**histone acetyltransferase (Gcn5), Drosophila melanogaster**

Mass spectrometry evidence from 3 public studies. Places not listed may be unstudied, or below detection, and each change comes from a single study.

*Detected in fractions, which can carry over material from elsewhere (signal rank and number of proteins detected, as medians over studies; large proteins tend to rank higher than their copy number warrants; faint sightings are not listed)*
• Kc167 cells, nucleus: #140 of 3600 (1 study)
• embryo, nuclear matrix: #370 of 1300 (1 study)
• embryo, nucleus: #960 of 3600 (1 study)